Protein content of exosomes from cultured mouse dermal microvascular endothelial cells (1 to 236 of 3315)

Primary dermal microvascular endothelial cells from C57BL/6 mice were grown to subconfluence, then switched to medium containing exosome-depleted fetal bovine serum for two days. Exosomes were recovered from the medium by filtration, a 10,000 g spin to clear debris and ultracentrifugation at 100,000 g, then lysed for shotgun proteomics. Exosomes from endothelial cells have been tested as treatments for peripheral neuropathy, on the idea that their protein cargo alters recipient cells.

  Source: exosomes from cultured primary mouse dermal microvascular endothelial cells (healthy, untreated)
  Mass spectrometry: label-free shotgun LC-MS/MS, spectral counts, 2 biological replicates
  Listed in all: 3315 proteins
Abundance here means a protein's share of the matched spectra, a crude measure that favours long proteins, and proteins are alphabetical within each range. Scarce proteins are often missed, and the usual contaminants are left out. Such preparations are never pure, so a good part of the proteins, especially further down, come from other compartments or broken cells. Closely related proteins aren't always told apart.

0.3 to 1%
Actb (Actin, cytoplasmic 1): annotated in: cytoplasm and cytoskeleton; Cltc (Clathrin heavy chain 1): annotated in: cytoplasmic vesicle membrane and membrane; Col4a2 (Collagen alpha-2(IV) chain): annotated in: secreted and extracellular space; Dync1h1 (Cytoplasmic dynein 1 heavy chain 1): annotated in: cytoplasm and cytoskeleton; Flna (Filamin-A): annotated in: cytoplasm and cell cortex; Fn1 (Fibronectin): annotated in: secreted and extracellular space; Hsp90ab1 (Heat shock protein HSP 90-beta): annotated in: cytoplasm and melanosome; Hspg2 (Basement membrane-specific heparan sulfate proteoglycan core protein): annotated in: secreted and extracellular space; Itgb4 (Integrin beta-4): annotated in: cell membrane and cell junction; Lama5 (Laminin subunit alpha-5): annotated in: secreted and extracellular space; Lrp1 (Prolow-density lipoprotein receptor-related protein 1): annotated in: cell membrane and membrane; Msn (Moesin): annotated in: cell membrane and cytoplasm; Myh9 (Myosin-9): annotated in: cytoplasm and cytoskeleton; Myof (Myoferlin): annotated in: cell membrane and nucleus; Pdcd6ip (Programmed cell death 6-interacting protein): annotated in: cytoplasm and cytosol; Plec (Plectin): annotated in: cytoplasm and cytoskeleton; Tln1 (Talin-1): annotated in: cell projection and ruffle membrane.

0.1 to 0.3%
Abcc1 (Multidrug resistance-associated protein 1): annotated in: cell membrane and basolateral cell membrane; Ace (Angiotensin-converting enzyme): annotated in: cell membrane and cytoplasm; Acly (ATP-citrate synthase): annotated in: cytoplasm and cytosol; Actn4 (Alpha-actinin-4): annotated in: nucleus and cytoplasm; Adamts4 (A disintegrin and metalloproteinase with thrombospondin motifs 4): annotated in: secreted and extracellular space; Adamts5 (A disintegrin and metalloproteinase with thrombospondin motifs 5): annotated in: secreted and extracellular space; Adgrl2 (Adhesion G protein-coupled receptor L2): annotated in: postsynaptic cell membrane; Alcam (CD166 antigen): annotated in: cell membrane and cell projection; Aldoa (Fructose-bisphosphate aldolase A): annotated in: cytoplasm and myofibril; Ano6 (Anoctamin-6): annotated in: cell membrane; Anxa1 (Annexin A1): annotated in: nucleus and cytoplasm; Anxa2 (Annexin A2): annotated in: secreted and extracellular space; Anxa3 (Annexin A3); Anxa4 (Annexin A4): annotated in: zymogen granule membrane.
Anxa5 (Annexin A5); Anxa6 (Annexin A6): annotated in: cytoplasm and melanosome; Anxa7 (Annexin A7); Ap2b1 (AP-2 complex subunit beta): annotated in: cell membrane and membrane; Atp1a1 (Sodium/potassium-transporting ATPase subunit alpha-1): annotated in: cell membrane and basolateral cell membrane; Atp2b1 (Plasma membrane calcium-transporting ATPase 1): annotated in: cell membrane and basolateral cell membrane; Cand1 (Cullin-associated NEDD8-dissociated protein 1): annotated in: cytoplasm and nucleus; Capn5 (Calpain-5); Cct2 (T-complex protein 1 subunit beta): annotated in: cytoplasm; Cct3 (T-complex protein 1 subunit gamma): annotated in: cytoplasm; Cct4 (T-complex protein 1 subunit delta): annotated in: cytoplasm and melanosome; Cct8 (T-complex protein 1 subunit theta): annotated in: cytoplasm and cytoskeleton; Cdh5 (Cadherin-5): annotated in: cell junction and adherens junction; Cemip2 (Cell surface hyaluronidase): annotated in: cell membrane.
Cfl1 (Cofilin-1): annotated in: nucleus and cytoplasm; Col18a1 (Collagen alpha-1(XVIII) chain): annotated in: secreted and extracellular space; Ctnna1 (Catenin alpha-1): annotated in: cytoplasm and cytoskeleton; Ctnnb1 (Catenin beta-1): annotated in: cytoplasm and nucleus; Ctnnd1 (Catenin delta-1): annotated in: cell junction and adherens junction; Cyfip1 (Cytoplasmic FMR1-interacting protein 1): annotated in: cytoplasm and perinuclear region; Dip2a (Disco-interacting protein 2 homolog A): annotated in: cell membrane and mitochondrion; Dip2b (Disco-interacting protein 2 homolog B): annotated in: cell projection and dendrite; Dock9 (Dedicator of cytokinesis protein 9): annotated in: endomembrane system; Dysf (Dysferlin): annotated in: cell membrane and sarcolemma; Eef1a1 (Elongation factor 1-alpha 1): annotated in: cytoplasm and nucleus; Eef2 (Elongation factor 2): annotated in: cytoplasm and nucleus; Ehd1 (EH domain-containing protein 1): annotated in: recycling endosome membrane and early endosome membrane; Ehd2 (EH domain-containing protein 2): annotated in: cell membrane and membrane.
Ehd4 (EH domain-containing protein 4): annotated in: early endosome membrane and recycling endosome membrane; Eif3a (Eukaryotic translation initiation factor 3 subunit A): annotated in: cytoplasm and cytoskeleton; Eno1 (Alpha-enolase): annotated in: cytoplasm and cell membrane; Ephb4 (Ephrin type-B receptor 4): annotated in: cell membrane; Eprs1 (Bifunctional glutamate/proline--tRNA ligase): annotated in: cytoplasm and cytosol; Fasn (Fatty acid synthase): annotated in: cytoplasm and melanosome; Fbln2 (Fibulin-2): annotated in: secreted and extracellular space; Flnb (Filamin-B): annotated in: cytoplasm and cell cortex; Gapdh (Glyceraldehyde-3-phosphate dehydrogenase): annotated in: cytoplasm and cytosol; Gdi2 (Rab GDP dissociation inhibitor beta): annotated in: cytoplasm and membrane; Gnai2 (Guanine nucleotide-binding protein G(i) subunit alpha-2): annotated in: cytoplasm and cytoskeleton; Gnb2 (Guanine nucleotide-binding protein G(I)/G(S)/G(T) subunit beta-2): annotated in: cytoplasm and perinuclear region; H4c1 (Histone H4): annotated in: nucleus and chromosome; Hsp90aa1 (Heat shock protein HSP 90-alpha): annotated in: nucleus and cytoplasm.
Hspa12b (Heat shock 70 kDa protein 12B); Hspa4 (Heat shock 70 kDa protein 4): annotated in: cytoplasm; Hspa8 (Heat shock cognate 71 kDa protein): annotated in: cytoplasm and melanosome; Iqgap1 (Ras GTPase-activating-like protein IQGAP1): annotated in: cell membrane and nucleus; Itga3 (Integrin alpha-3): annotated in: cell membrane and cell projection; Itga5 (Integrin alpha-5): annotated in: cell membrane and cell junction; Itga6 (Integrin alpha-6): annotated in: cell membrane; Itgav (Integrin alpha-V): annotated in: cell membrane and cell junction; Itgb1 (Integrin beta-1): annotated in: cell membrane and cell projection; Itgb3 (Integrin beta-3): annotated in: cell membrane and cell projection; Kdr (Vascular endothelial growth factor receptor 2): annotated in: cell junction and endoplasmic reticulum; Kif5b (Kinesin-1 heavy chain): annotated in: cytoplasm and cytoskeleton; Lamb1 (Laminin subunit beta-1): annotated in: secreted and extracellular space; Lamb2 (Laminin subunit beta-2): annotated in: secreted and extracellular space.
Lamc1 (Laminin subunit gamma-1): annotated in: secreted and extracellular space; Map4k4 (Mitogen-activated protein kinase kinase kinase kinase 4): annotated in: cytoplasm; Mcam (Cell surface glycoprotein MUC18): annotated in: membrane; Mfge8 (Lactadherin): annotated in: membrane and secreted; Mvp (Major vault protein): annotated in: cytoplasm and nucleus; Myo1b (Unconventional myosin-Ib); Myo1c (Unconventional myosin-Ic): annotated in: cytoplasm and nucleus; Myo1d (Unconventional myosin-Id): annotated in: cytoplasm and perikaryon; Nckap1 (Nck-associated protein 1): annotated in: cell membrane and cell projection; Nedd4 (E3 ubiquitin-protein ligase NEDD4): annotated in: cytoplasm and nucleus; Nid1 (Nidogen-1): annotated in: secreted and extracellular space; Nos3 (Nitric oxide synthase 3): annotated in: membrane and caveola; Pecam1 (Platelet endothelial cell adhesion molecule): annotated in: cell membrane and membrane raft; Pgk1 (Phosphoglycerate kinase 1): annotated in: cytoplasm and cytosol.
Pi4ka (Phosphatidylinositol 4-kinase alpha): annotated in: cytoplasm and cell membrane; Pkm (Pyruvate kinase PKM): annotated in: cytoplasm and nucleus; Plxna2 (Plexin-A2): annotated in: cell membrane; Plxnb2 (Plexin-B2): annotated in: cell membrane; Plxnd1 (Plexin-D1): annotated in: cell membrane and cell projection; Ppia (Peptidyl-prolyl cis-trans isomerase A): annotated in: cytoplasm and secreted; Ppp2r1a (Serine/threonine-protein phosphatase 2A 65 kDa regulatory subunit A alpha isoform): annotated in: cytoplasm and nucleus; Ptprb (Receptor-type tyrosine-protein phosphatase beta): annotated in: membrane; Pxdn (Peroxidasin homolog): annotated in: secreted and extracellular space; Rab7a (Ras-related protein Rab-7a): annotated in: cytoplasmic vesicle and phagosome membrane; Rock2 (Rho-associated protein kinase 2): annotated in: cytoplasm and cell membrane; Rpl4 (Large ribosomal subunit protein uL4): annotated in: cytoplasm; Rpl7 (Large ribosomal subunit protein uL30): annotated in: cytoplasm; Rps27a (Ubiquitin-ribosomal protein eS31 fusion protein): annotated in: cytoplasm and nucleus.
Shank3 (SH3 and multiple ankyrin repeat domains protein 3): annotated in: cytoplasm and synapse; Slc12a2 (Solute carrier family 12 member 2): annotated in: basolateral cell membrane; Slc3a2 (Amino acid transporter heavy chain SLC3A2): annotated in: apical cell membrane and cell membrane; Sptan1 (Spectrin alpha chain, non-erythrocytic 1): annotated in: cytoplasm and cytoskeleton; Sptbn1 (Spectrin beta chain, non-erythrocytic 1): annotated in: cytoplasm and cytoskeleton; Stab1 (Stabilin-1): annotated in: membrane; Tinagl1 (Tubulointerstitial nephritis antigen-like): annotated in: secreted; Tnc (Tenascin): annotated in: secreted and extracellular space; Ttn (Titin): annotated in: cytoplasm and nucleus; Tuba1b (Tubulin alpha-1B chain): annotated in: cytoplasm and cytoskeleton; Tubb5 (Tubulin beta-5 chain): annotated in: cytoplasm and cytoskeleton; Uba1 (Ubiquitin-like modifier-activating enzyme 1): annotated in: cytoplasm and mitochondrion; Vcl (Vinculin): annotated in: cell membrane and cell junction; Vcp (Transitional endoplasmic reticulum ATPase): annotated in: cytoplasm and cytosol.
Vim (Vimentin): annotated in: cytoplasm and cytoskeleton; Vwf (von Willebrand factor): annotated in: secreted and extracellular space; Wdr1 (WD repeat-containing protein 1): annotated in: cytoplasm and cytoskeleton; Yes1 (Tyrosine-protein kinase Yes): annotated in: cell membrane and cytoplasm; Ywhaz (14-3-3 protein zeta/delta): annotated in: cytoplasm and melanosome.

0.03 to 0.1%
Abcb1b (ATP-dependent translocase ABCB1): annotated in: cell membrane and apical cell membrane; Acsl4 (Long-chain-fatty-acid--CoA ligase 4): annotated in: mitochondrion and peroxisome; Actn1 (Alpha-actinin-1): annotated in: cytoplasm and cytoskeleton; Actr3 (Actin-related protein 3): annotated in: cytoplasm and cytoskeleton; Adam10 (Disintegrin and metalloproteinase domain-containing protein 10): annotated in: cell membrane and Golgi; Adam17 (Disintegrin and metalloproteinase domain-containing protein 17): annotated in: cell membrane and secreted; Adamts1 (A disintegrin and metalloproteinase with thrombospondin motifs 1): annotated in: secreted and extracellular space; Adgrf5 (Adhesion G protein-coupled receptor F5): annotated in: cell membrane; Afdn (Afadin): annotated in: cell junction and adherens junction; Anxa11 (Annexin A11): annotated in: cytoplasm and melanosome.
Ap2a1 (AP-2 complex subunit alpha-1): annotated in: cell membrane and membrane; Arpc2 (Actin-related protein 2/3 complex subunit 2): annotated in: cytoplasm and cytoskeleton; Bcam (Basal cell adhesion molecule): annotated in: cell membrane; Cad (Multifunctional protein CAD): annotated in: cytoplasm and nucleus; Cap1 (Adenylyl cyclase-associated protein 1): annotated in: cell membrane; Cct5 (T-complex protein 1 subunit epsilon): annotated in: cytoplasm and cytoskeleton; Cct6a (T-complex protein 1 subunit zeta): annotated in: cytoplasm; Cct7 (T-complex protein 1 subunit eta): annotated in: cytoplasm; Cd109 (CD109 antigen): annotated in: cell membrane; Cd81 (CD81 antigen): annotated in: cell membrane and basolateral cell membrane.
Cd93 (Complement component C1q receptor): annotated in: cell membrane; Cdc42bpb (Serine/threonine-protein kinase MRCK beta): annotated in: cytoplasm and cell membrane; Cdh13 (Cadherin-13): annotated in: cell membrane and cytoplasm; Clic1 (Chloride intracellular channel protein 1): annotated in: nucleus and cytoplasm; Clic4 (Chloride intracellular channel protein 4): annotated in: cytoplasm and cytoskeleton; Col4a1 (Collagen alpha-1(IV) chain): annotated in: secreted and extracellular space; Copa (Coatomer subunit alpha): annotated in: cytoplasm and Golgi; Ctsd (Cathepsin D): annotated in: lysosome and melanosome; Ddx3x (ATP-dependent RNA helicase DDX3X): annotated in: cell membrane and nucleus; Dnm2 (Dynamin-2): annotated in: cytoplasm and cytoskeleton.
Ece1 (Endothelin-converting enzyme 1): annotated in: cell membrane; Ecm1 (Extracellular matrix protein 1): annotated in: secreted and extracellular space; Eef1g (Elongation factor 1-gamma); Eif3c (Eukaryotic translation initiation factor 3 subunit C): annotated in: cytoplasm; Eif4a1 (Eukaryotic initiation factor 4A-I): annotated in: cytoplasm and perinuclear region; Epb41l2 (Band 4.1-like protein 2): annotated in: cytoplasm and cytoskeleton; Ephx1 (Epoxide hydrolase 1): annotated in: microsome membrane and endoplasmic reticulum; Erc1 (ELKS/Rab6-interacting/CAST family member 1): annotated in: cytoplasm and cytoskeleton; Esam (Endothelial cell-selective adhesion molecule): annotated in: cell junction and adherens junction; Farp1 (FERM, ARHGEF and pleckstrin domain-containing protein 1): annotated in: cell membrane and synapse.
Fermt2 (Fermitin family homolog 2): annotated in: cytoplasm and cell cortex; Flnc (Filamin-C): annotated in: cytoplasm and membrane; Fmnl2 (Formin-like protein 2); Fscn1 (Fascin): annotated in: cytoplasm and cytosol; Gnas (Guanine nucleotide-binding protein G(s) subunit alpha isoforms XLas): annotated in: cell membrane and apical cell membrane; Gsto1 (Glutathione S-transferase omega-1): annotated in: cytoplasm and cytosol; H2-D1 (H-2 class I histocompatibility antigen, D-B alpha chain): annotated in: membrane; Hk1 (Hexokinase-1): annotated in: mitochondrion and cytoplasm; Hsp90b1 (Endoplasmin): annotated in: endoplasmic reticulum and sarcoplasmic reticulum lumen; Insr (Insulin receptor): annotated in: cell membrane and recycling endosome membrane.
Itga2 (Integrin alpha-2): annotated in: membrane; Jup (Junction plakoglobin): annotated in: cell junction and adherens junction; Kpnb1 (Importin subunit beta-1): annotated in: cytoplasm and nucleus; Ldha (L-lactate dehydrogenase A chain): annotated in: cytoplasm; Lnpep (Leucyl-cystinyl aminopeptidase): annotated in: cell membrane and endomembrane system; Loxl4 (Lysyl oxidase homolog 4): annotated in: secreted and extracellular space; Macf1 (Microtubule-actin cross-linking factor 1, isoforms 1/2/3/4): annotated in: cytoplasm and cytoskeleton; Matn2 (Matrilin-2): annotated in: secreted; Mov10 (Putative helicase MOV-10): annotated in: cytoplasm and p-body; Myh10 (Myosin-10): annotated in: cell projection and lamellipodium.
Ncl (Nucleolin): annotated in: nucleus and nucleolus; Neo1 (Neogenin): annotated in: cell membrane; Nherf2 (Na(+)/H(+) exchange regulatory cofactor NHE-RF2): annotated in: endomembrane system and nucleus; Niban2 (Protein Niban 2): annotated in: cytoplasm and cytosol; Notch1 (Neurogenic locus notch homolog protein 1): annotated in: cell membrane and late endosome membrane; Nrp2 (Neuropilin-2): annotated in: membrane; Pabpc1 (Polyadenylate-binding protein 1): annotated in: cytoplasm and stress granule; Plxna1 (Plexin-A1): annotated in: cell membrane; Ppp1ca (Serine/threonine-protein phosphatase PP1-alpha catalytic subunit): annotated in: cytoplasm and nucleus; Ptprk (Receptor-type tyrosine-protein phosphatase kappa): annotated in: membrane.
Rab11b (Ras-related protein Rab-11B): annotated in: recycling endosome membrane and cytoplasmic vesicle; Rab6a (Ras-related protein Rab-6A): annotated in: Golgi and cytoplasmic vesicle; Rars1 (Arginine--tRNA ligase, cytoplasmic): annotated in: cytoplasm and cytosol; Rdx (Radixin): annotated in: cell membrane and cytoplasm; Rhoa (Transforming protein RhoA): annotated in: cell membrane and cytoplasm; Rpl10 (Large ribosomal subunit protein uL16): annotated in: cytoplasm; Rpl3 (Large ribosomal subunit protein uL3): annotated in: nucleus and nucleolus; Rpl6 (Large ribosomal subunit protein eL6): annotated in: cytoplasm and cytosol; Rpl7a (Large ribosomal subunit protein eL8): annotated in: cytoplasm; Rps3 (Small ribosomal subunit protein uS3): annotated in: cytoplasm and nucleus.
Rps4x (Small ribosomal subunit protein eS4): annotated in: cytoplasm and nucleus; Rtn4 (Reticulon-4): annotated in: endoplasmic reticulum and cell membrane; Sdcbp (Syntenin-1): annotated in: cell junction and focal adhesion; Sec31a (Protein transport protein Sec31A): annotated in: cytoplasm and cytoplasmic vesicle; Serpinb6 (Serpin B6): annotated in: cytoplasm; Slc44a2 (Choline transporter-like protein 2): annotated in: cell membrane and mitochondrion; Slk (STE20-like serine/threonine-protein kinase): annotated in: cytoplasm; Srgap2 (SLIT-ROBO Rho GTPase-activating protein 2): annotated in: cell membrane and cell projection; Stip1 (Stress-induced-phosphoprotein 1): annotated in: cytoplasm and nucleus; Tcp1 (T-complex protein 1 subunit alpha): annotated in: cytoplasm and cytosol.
Tfrc (Transferrin receptor protein 1): annotated in: cell membrane and melanosome; Tgm2 (Protein-glutamine gamma-glutamyltransferase 2): annotated in: cytoplasm and cytosol; Thbd (Thrombomodulin): annotated in: membrane; Timp3 (Metalloproteinase inhibitor 3): annotated in: secreted and extracellular space; Tsg101 (Tumor susceptibility gene 101 protein): annotated in: cytoplasm and early endosome membrane; Tubb4b (Tubulin beta-4B chain): annotated in: cytoplasm and cytoskeleton; Usp9x (Ubiquitin carboxyl-terminal hydrolase 9X): annotated in: cytoplasm and cytosol; Vat1 (Synaptic vesicle membrane protein VAT-1 homolog): annotated in: cytoplasm and mitochondrion; Vps35 (Vacuolar protein sorting-associated protein 35): annotated in: cytoplasm and membrane; Ywhae (14-3-3 protein epsilon): annotated in: nucleus and cytoplasm.
Ywhah (14-3-3 protein eta): annotated in: cytoplasm; Ywhaq (14-3-3 protein theta): annotated in: cytoplasm.

Endothelial identity shows clearly, with nitric oxide synthase 3, von Willebrand factor, the endothelial phosphatase Ptprb (VE-PTP) and stabilin-1 near the top, alongside vesicle machinery such as Alix (Pdcd6ip), EHD proteins and Chmp2a. Basement membrane components (perlecan, laminin alpha-5 and gamma-1, collagen IV, nidogen-1, peroxidasin) and fibronectin are also prominent, which may partly reflect matrix that co-sediments in ultracentrifuge pellets; some fibronectin could also come from the bovine serum in the medium. Values are each protein's share of total spectral counts, not absolute amounts, and spectral counting favours very large proteins such as plectin and dynein heavy chain, so their high ranks overstate their molar amounts. The two replicates were each pooled from three cultures of the same commercial cell stock, so they are not independent animals.